Title: ARL8D, ADP-ribosylation factor-like protein 8d in Arabidopsis thaliana

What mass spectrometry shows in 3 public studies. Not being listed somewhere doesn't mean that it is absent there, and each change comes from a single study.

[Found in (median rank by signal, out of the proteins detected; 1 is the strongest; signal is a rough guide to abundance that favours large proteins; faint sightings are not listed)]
whole plant; rank 3500 of 10000 (1 study)

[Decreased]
150 mM NaCl for 2 days vs untreated, in Col-0, in seedlings of Arabidopsis thaliana Col-0: 1.8× (n=3)
nitrogen starvation vs control with nitrogen, in atg5 knockout, in Arabidopsis thaliana plants: 3.3× (n=4)